**Rattus norvegicus Sgsm1 – Small G protein signaling modulator 1**

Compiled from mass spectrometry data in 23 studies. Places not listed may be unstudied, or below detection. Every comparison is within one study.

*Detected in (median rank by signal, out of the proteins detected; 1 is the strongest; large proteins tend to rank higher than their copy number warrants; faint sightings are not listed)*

* neurointermediate lobe of pituitary — #560 of 7400 (2 studies, 440 to 670)
* medial amygdala — #920 of 4500 (1 study)
* nucleus accumbens — #1500 of 5900 (2 studies, 1400 to 1500)
* brain — #1600 of 3900 (3 studies, 1600 to 1900)
* frontal cortex — #2000 of 5800 (2 studies, 1700 to 2300)
* hippocampus — #2100 of 4600 (8 studies, middle half 1900 to 2400)
* cerebral cortex — #2200 of 3900 (1 study)
* medial prefrontal cortex — #2300 of 4500 (1 study)
* spinal cord — #3200 of 6700 (2 studies, 2400 to 3900)
* cultured neuronal cells — #3300 of 6300 (1 study)
* cerebellum molecular layer — #3100 of 5100 (1 study)
* cerebellar white matter — #3100 of 4900 (1 study)
* INS-1E cells — #6700 of 10000 (1 study)

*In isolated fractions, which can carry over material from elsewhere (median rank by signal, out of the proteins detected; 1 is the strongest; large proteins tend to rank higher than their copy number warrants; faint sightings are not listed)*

* frontal cortex, synaptosomes — #1700 of 6700 (1 study)